Title: Gallus gallus PDCD2, Dihydroxyacetone phosphate acyltransferase

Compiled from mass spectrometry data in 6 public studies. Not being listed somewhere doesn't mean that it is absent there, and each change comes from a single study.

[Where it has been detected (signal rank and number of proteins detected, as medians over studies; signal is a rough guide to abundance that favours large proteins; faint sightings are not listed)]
brain	rank 1800 of 6300 (1 study)
DT40 cells	rank 2600 of 5100 (2 studies, 1600 to 3500)
bursa of Fabricius (Gallus gallus with Reticuloendotheliosis virus)	rank 3100 of 5600 (1 study)
chondrogenic micromass culture	rank 3500 of 5900 (1 study)

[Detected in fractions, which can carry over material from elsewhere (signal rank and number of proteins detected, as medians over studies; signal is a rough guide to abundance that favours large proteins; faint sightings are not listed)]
DT40 cells, chromatin	rank 1400 of 5700 (1 study)

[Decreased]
day 15 vs day 1 of chondrogenic culture — chondrogenic micromass cultures from chicken embryonic limb bud chondroprogenitor cells — 1.6× (n=3)

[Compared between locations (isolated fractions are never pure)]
migrasomes (collagen) vs cell body — Gallus gallus embryo cells — 2.9× higher (n=3)
migrasomes (trypsin) vs cell body — Gallus gallus embryo cells — 2.8× higher (n=2)